== Proteins of vehicle-treated hippocampus from adult control mice carrying Camk2a-Cre (rows 1–240 of 2888) ==

Hippocampal tissue from adult mice carrying the Camk2a-Cre transgene with intact Atf4 alleles was exposed to vehicle (DMSO) for 5 minutes and allowed to recover for 30 minutes. These animals are the controls for mice lacking ATF4, the main transcriptional effector of the integrated stress response, in excitatory neurons. They serve as the untreated baseline in a study of metabotropic glutamate receptor-dependent long-term depression, a form of synaptic plasticity.

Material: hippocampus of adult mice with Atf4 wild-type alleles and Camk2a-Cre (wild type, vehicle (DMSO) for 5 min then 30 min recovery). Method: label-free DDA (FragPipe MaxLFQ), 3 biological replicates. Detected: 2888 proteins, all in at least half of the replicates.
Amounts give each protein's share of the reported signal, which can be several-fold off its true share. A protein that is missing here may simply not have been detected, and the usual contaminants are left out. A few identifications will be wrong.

rank	symbol	protein	abundance (%)
1	Actb	Actin, cytoplasmic 1	3.4
2	Tuba1a	Tubulin alpha-1A chain	3.3
3	Tubb2a	Tubulin beta-2A chain	2.3
4	Plp1	Myelin proteolipid protein	1.8
5	Gapdh	Glyceraldehyde-3-phosphate dehydrogenase	1.8
6	Atp1a3	Sodium/potassium-transporting ATPase subunit alpha-3	1.5
7	Mdh2	Malate dehydrogenase, mitochondrial	1.4
8	Tuba4a	Tubulin alpha-4A chain	1.2
9	Mbp	Myelin basic protein	1.2
10	Slc25a4	ADP/ATP translocase 1	1.1
11	Atp5f1a	ATP synthase F(1) complex subunit alpha, mitochondrial	1.1
12	Atp1b1	Sodium/potassium-transporting ATPase subunit beta-1	1.1
13	Aldoa	Fructose-bisphosphate aldolase A	0.99
14	Eno1	Alpha-enolase	0.98
15	Atp5f1b	ATP synthase F(1) complex catalytic subunit beta, mitochondrial	0.98
16	Ywhaz	14-3-3 protein zeta/delta	0.98
17	Pkm	Pyruvate kinase PKM	0.95
18	Ywhag	14-3-3 protein gamma	0.95
19	Dpysl2	Dihydropyrimidinase-related protein 2	0.93
20	Ckb	Creatine kinase B-type	0.83
21	Cnp	2',3'-cyclic-nucleotide 3'-phosphodiesterase	0.71
22	Got2	Aspartate aminotransferase, mitochondrial	0.62
23	Tubb4a	Tubulin beta-4A chain	0.58
24	Camk2a	Calcium/calmodulin-dependent protein kinase type II subunit alpha	0.58
25	Gnb1	Guanine nucleotide-binding protein G(I)/G(S)/G(T) subunit beta-1	0.57
26	Hspa8	Heat shock cognate 71 kDa protein	0.57
27	Slc25a3	Solute carrier family 25 member 3	0.54
28	Gnao1	Guanine nucleotide-binding protein G(o) subunit alpha	0.54
29	Tpi1	Triosephosphate isomerase	0.53
30	Slc1a2	Excitatory amino acid transporter 2	0.52
31	Hsp90aa1	Heat shock protein HSP 90-alpha	0.49
32	Glul	Glutamine synthetase	0.46
33	Eno2	Gamma-enolase	0.43
34	Mdh1	Malate dehydrogenase, cytoplasmic	0.41
35	Syn2	Synapsin-2	0.4
36	Stxbp1	Syntaxin-binding protein 1	0.4
37	Pgk1	Phosphoglycerate kinase 1	0.4
38	Aco2	Aconitate hydratase, mitochondrial	0.4
39	Pgam1	Phosphoglycerate mutase 1	0.37
40	Slc1a3	Excitatory amino acid transporter 1	0.37
41	Vamp2	Vesicle-associated membrane protein 2	0.37
42	Syn1	Synapsin-1	0.36
43	Gpm6a	Neuronal membrane glycoprotein M6-a	0.35
44	Tubb4b	Tubulin beta-4B chain	0.34
45	Cfl1	Cofilin-1	0.34
46	Calm1	Calmodulin-1	0.32
47	Rab3a	Ras-related protein Rab-3A	0.32
48	Ppia	Peptidyl-prolyl cis-trans isomerase A	0.32
49	Eef1a2	Elongation factor 1-alpha 2	0.3
50	Ap2b1	AP-2 complex subunit beta	0.3
51	Atp6v1a	V-type proton ATPase catalytic subunit A	0.3
52	Dnm1	Dynamin-1	0.3
53	Cltc	Clathrin heavy chain 1	0.29
54	Ppp2r1a	Serine/threonine-protein phosphatase 2A 65 kDa regulatory subunit A alpha isoform	0.29
55	Ubb	Polyubiquitin-B	0.29
56	Cs	Citrate synthase, mitochondrial	0.28
57	Ppp3ca	Protein phosphatase 3 catalytic subunit alpha	0.27
58	Ldha	L-lactate dehydrogenase A chain	0.27
59	Ywhae	14-3-3 protein epsilon	0.27
60	Ckmt1	Creatine kinase U-type, mitochondrial	0.27
61	Idh3a	Isocitrate dehydrogenase [NAD] subunit alpha, mitochondrial	0.27
62	Syp	Synaptophysin	0.26
63	Slc25a5	ADP/ATP translocase 2	0.26
64	Ldhb	L-lactate dehydrogenase B chain	0.26
65	Sptan1	Spectrin alpha chain, non-erythrocytic 1	0.26
66	Gstm1	Glutathione S-transferase Mu 1	0.26
67	Tubb3	Tubulin beta-3 chain	0.26
68	Atp6v1b2	V-type proton ATPase subunit B, brain isoform	0.25
69	Tubb5	Tubulin beta-5 chain	0.25
70	Got1	Aspartate aminotransferase, cytoplasmic	0.25
71	Nsf	Vesicle-fusing ATPase	0.24
72	Apoa1	Apolipoprotein A-I	0.23
73	Acat1	Acetyl-CoA acetyltransferase, mitochondrial	0.23
74	Ndufa4	Cytochrome c oxidase subunit NDUFA4	0.22
75	Aldoc	Fructose-bisphosphate aldolase C	0.22
76	Pebp1	Phosphatidylethanolamine-binding protein 1	0.22
77	Atp5po	ATP synthase peripheral stalk subunit OSCP, mitochondrial	0.21
78	Syngr1	Synaptogyrin-1	0.2
79	Atp6v1e1	V-type proton ATPase subunit E 1	0.2
80	Gpi	Glucose-6-phosphate isomerase	0.2
81	Gnb2	Guanine nucleotide-binding protein G(I)/G(S)/G(T) subunit beta-2	0.2
82	Syt1	Synaptotagmin-1	0.2
83	Sh3gl2	Endophilin-A1	0.2
84	Gdi1	Rab GDP dissociation inhibitor alpha	0.19
85	Hpca	Neuron-specific calcium-binding protein hippocalcin	0.19
86	Cycs	Cytochrome c, somatic	0.19
87	Ywhaq	14-3-3 protein theta	0.19
88	Atp5pb	ATP synthase peripheral stalk subunit b, mitochondrial	0.19
89	Ywhah	14-3-3 protein eta	0.18
90	Ywhab	14-3-3 protein beta/alpha	0.18
91	Stx1b	Syntaxin-1B	0.18
92	Wipf3	WAS/WASL-interacting protein family member 3	0.18
93	Atp1a1	Sodium/potassium-transporting ATPase subunit alpha-1	0.18
94	Atp1a2	Sodium/potassium-transporting ATPase subunit alpha-2	0.17
95	Sod2	Superoxide dismutase [Mn], mitochondrial	0.17
96	Prdx5	Peroxiredoxin-5, mitochondrial	0.17
97	Atp2b1	Plasma membrane calcium-transporting ATPase 1	0.17
98	Dld	Dihydrolipoyl dehydrogenase, mitochondrial	0.17
99	Snap91	Clathrin coat assembly protein AP180	0.17
100	Atp5pd	ATP synthase peripheral stalk subunit d, mitochondrial	0.16
101	Hspd1	60 kDa heat shock protein, mitochondrial	0.16
102	Tubb2b	Tubulin beta-2B chain	0.16
103	Capza2	F-actin-capping protein subunit alpha-2	0.15
104	Uqcrc2	Cytochrome b-c1 complex subunit 2, mitochondrial	0.15
105	Hsp90ab1	Heat shock protein HSP 90-beta	0.15
106	Uba1	Ubiquitin-like modifier-activating enzyme 1	0.14
107	Sirt2	NAD-dependent protein deacetylase sirtuin-2	0.14
108	Mtatp8	ATP synthase F(0) complex subunit 8	0.14
109	Eef1a1	Elongation factor 1-alpha 1	0.14
110	Ca2	Carbonic anhydrase 2	0.14
111	Wars1	Tryptophan--tRNA ligase, cytoplasmic	0.14
112	Snap25	Synaptosomal-associated protein 25	0.14
113	Arpc4	Actin-related protein 2/3 complex subunit 4	0.13
114	Atp5f1c	ATP synthase F(1) complex subunit gamma, mitochondrial	0.13
115	Atp6v1h	V-type proton ATPase subunit H	0.13
116	Rtn1	Reticulon-1	0.13
117	Dpysl4	Dihydropyrimidinase-related protein 4	0.13
118	Gpm6b	Neuronal membrane glycoprotein M6-b	0.13
119	Crmp1	Dihydropyrimidinase-related protein 1	0.13
120	Arf3	ADP-ribosylation factor 3	0.13
121	Prdx6	Peroxiredoxin-6	0.13
122	Ap2a2	AP-2 complex subunit alpha-2	0.13
123	Slc25a22	Mitochondrial glutamate carrier 1	0.13
124	Thy1	Thy-1 membrane glycoprotein	0.13
125	Camk2b	Calcium/calmodulin-dependent protein kinase type II subunit beta	0.13
126	Rab10	Ras-related protein Rab-10	0.13
127	Syngr3	Synaptogyrin-3	0.13
128	Acot7	Cytosolic acyl coenzyme A thioester hydrolase	0.13
129	Dlat	Dihydrolipoyllysine-residue acetyltransferase component of pyruvate dehydrogenase complex, mitochondrial	0.13
130	Slc25a12	Electrogenic aspartate/glutamate antiporter SLC25A12, mitochondrial	0.13
131	Tppp	Tubulin polymerization-promoting protein	0.13
132	Ncdn	Neurochondrin	0.12
133	Glud1	Glutamate dehydrogenase 1, mitochondrial	0.12
134	Actr3	Actin-related protein 3	0.12
135	Atp6v1g2	V-type proton ATPase subunit G 2	0.12
136	Atp5me	ATP synthase F(0) complex subunit e, mitochondrial	0.12
137	Vdac1	Non-selective voltage-gated ion channel VDAC1	0.12
138	Arpc1a	Actin-related protein 2/3 complex subunit 1A	0.12
139	Sptbn1	Spectrin beta chain, non-erythrocytic 1	0.12
140	Atp6v0d1	V-type proton ATPase subunit d 1	0.12
141	Crym	Ketimine reductase mu-crystallin	0.12
142	Prdx2	Peroxiredoxin-2	0.12
143	Ap2a1	AP-2 complex subunit alpha-1	0.12
144	Fkbp1a	Peptidyl-prolyl cis-trans isomerase FKBP1A	0.12
145	Ina	Alpha-internexin	0.12
146	Gatd3	Glutamine amidotransferase-like class 1 domain-containing protein 3, mitochondrial	0.12
147	Septin8	Septin-8	0.12
148	Napb	Beta-soluble NSF attachment protein	0.11
149	Pdha1	Pyruvate dehydrogenase E1 component subunit alpha, somatic form, mitochondrial	0.11
150	Ncam1	Neural cell adhesion molecule 1	0.11
151	Septin7	Septin-7	0.11
152	Rap1a	Ras-related protein Rap-1A	0.11
153	Map1b	Microtubule-associated protein 1B	0.11
154	Sucla2	Succinate--CoA ligase [ADP-forming] subunit beta, mitochondrial	0.11
155	Chd4	Chromodomain-helicase-DNA-binding protein 4	0.11
156	Mog	Myelin-oligodendrocyte glycoprotein	0.11
157	Uqcrc1	Cytochrome b-c1 complex subunit 1, mitochondrial	0.11
158	Hint1	Adenosine 5'-monophosphoramidase HINT1	0.11
159	Idh3g	Isocitrate dehydrogenase [NAD] subunit gamma 1, mitochondrial	0.11
160	Arhgdia	Rho GDP-dissociation inhibitor 1	0.11
161	Septin5	Septin-5	0.1
162	Rab1a	Ras-related protein Rab-1A	0.1
163	Slc6a1	Sodium- and chloride-dependent GABA transporter 1	0.1
164	Bin1	Myc box-dependent-interacting protein 1	0.1
165	Pacsin1	Protein kinase C and casein kinase substrate in neurons protein 1	0.1
166	Atp5f1d	ATP synthase F(1) complex subunit delta, mitochondrial	0.1
167	Snca	Alpha-synuclein	0.1
168	Gstp1	Glutathione S-transferase P 1	0.1
169	Uchl1	Ubiquitin carboxyl-terminal hydrolase isozyme L1	0.1
170	Atp6v1c1	V-type proton ATPase subunit C 1	0.099
171	Dynll2	Dynein light chain 2, cytoplasmic	0.098
172	Cadm3	Cell adhesion molecule 3	0.097
173	Mif	Macrophage migration inhibitory factor	0.097
174	Cpne6	Copine-6	0.097
175	Slc17a7	Vesicular glutamate transporter 1	0.096
176	Cap1	Adenylyl cyclase-associated protein 1	0.096
177	Atp6v0a1	V-type proton ATPase 116 kDa subunit a 1	0.096
178	Pfn2	Profilin-2	0.096
179	Atp5mf	ATP synthase F(0) complex subunit f, mitochondrial	0.096
180	Rab7a	Ras-related protein Rab-7a	0.095
181	Slc3a2	Amino acid transporter heavy chain SLC3A2	0.093
182	Gpd2	Glycerol-3-phosphate dehydrogenase, mitochondrial	0.093
183	Ndrg2	Protein NDRG2	0.092
184	Pfn1	Profilin-1	0.092
185	Rtn3	Reticulon-3	0.089
186	Mtco2	Cytochrome c oxidase subunit 2	0.089
187	Scamp5	Secretory carrier-associated membrane protein 5	0.089
188	Nptn	Neuroplastin	0.088
189	Tnr	Tenascin-R	0.088
190	Vsnl1	Visinin-like protein 1	0.087
191	Ppp2cb	Serine/threonine-protein phosphatase 2A catalytic subunit beta isoform	0.087
192	Qdpr	Dihydropteridine reductase	0.085
193	Amph	Amphiphysin	0.085
194	Rab2a	Ras-related protein Rab-2A	0.085
195	Gria1	Glutamate receptor 1	0.084
196	Cnrip1	CB1 cannabinoid receptor-interacting protein 1	0.083
197	Sv2a	Synaptic vesicle glycoprotein 2A	0.082
198	Pdhb	Pyruvate dehydrogenase E1 component subunit beta, mitochondrial	0.081
199	Nefl	Neurofilament light polypeptide	0.081
200	Actn1	Alpha-actinin-1	0.081
201	Vcp	Transitional endoplasmic reticulum ATPase	0.081
202	Nefm	Neurofilament medium polypeptide	0.08
203	Mapk1	Mitogen-activated protein kinase 1	0.079
204	Ap2m1	AP-2 complex subunit mu	0.079
205	Hspa9	Stress-70 protein, mitochondrial	0.078
206	Abat	4-aminobutyrate aminotransferase, mitochondrial	0.078
207	Hk1	Hexokinase-1	0.078
208	Hspa12a	Heat shock 70 kDa protein 12A	0.077
209	Nipsnap1	Protein NipSnap homolog 1	0.076
210	Sod1	Superoxide dismutase [Cu-Zn]	0.075
211	Sfxn3	Sideroflexin-3	0.074
212	Gng2	Guanine nucleotide-binding protein G(I)/G(S)/G(O) subunit gamma-2	0.074
213	Coro1a	Coronin-1A	0.074
214	Cyc1	Cytochrome c1, heme protein, mitochondrial	0.073
215	Napg	Gamma-soluble NSF attachment protein	0.073
216	Cox4i1	Cytochrome c oxidase subunit 4 isoform 1, mitochondrial	0.073
217	Slc12a5	Solute carrier family 12 member 5	0.072
218	Stip1	Stress-induced-phosphoprotein 1	0.072
219	Hspe1	10 kDa heat shock protein, mitochondrial	0.072
220	Gfap	Glial fibrillary acidic protein	0.072
221	Atp1b2	Sodium/potassium-transporting ATPase subunit beta-2	0.071
222	Atp5mk	ATP synthase F(0) complex subunit k, mitochondrial	0.071
223	Rac1	Ras-related C3 botulinum toxin substrate 1	0.071
224	Nme1	Nucleoside diphosphate kinase A	0.071
225	Gnai1	Guanine nucleotide-binding protein G(i) subunit alpha-1	0.071
226	Slc25a11	Mitochondrial 2-oxoglutarate/malate carrier protein	0.07
227	Oxr1	Oxidation resistance protein 1	0.07
228	Dlst	Dihydrolipoyllysine-residue succinyltransferase component of 2-oxoglutarate dehydrogenase complex, mitochondrial	0.069
229	Arpc3	Actin-related protein 2/3 complex subunit 3	0.069
230	Ogdh	2-oxoglutarate dehydrogenase complex component E1	0.069
231	Synj1	Synaptojanin-1	0.069
232	Prdx1	Peroxiredoxin-1	0.068
233	Bcan	Brevican core protein	0.067
234	Uqcr10	Cytochrome b-c1 complex subunit 9	0.067
235	Wdr1	WD repeat-containing protein 1	0.067
236	Gnaq	Guanine nucleotide-binding protein G(q) subunit alpha	0.066
237	Cand1	Cullin-associated NEDD8-dissociated protein 1	0.066
238	Fh	Fumarate hydratase, mitochondrial	0.066
239	Aqp4	Aquaporin-4	0.066
240	Atp5f1e	ATP synthase F(1) complex subunit epsilon, mitochondrial	0.066

Values are each protein's share of total measured intensity, not absolute amounts. Cytoskeletal proteins, glycolytic enzymes and the neuronal Na+/K+-ATPase alpha-3 subunit rank highest, with abundant myelin proteins (PLP1, MBP, CNP) and synaptic vesicle proteins such as synapsins, VAMP2 and RAB3A, as expected of brain tissue. The astrocytic glutamate transporters EAAT1 and EAAT2 and glutamine synthetase are also prominent.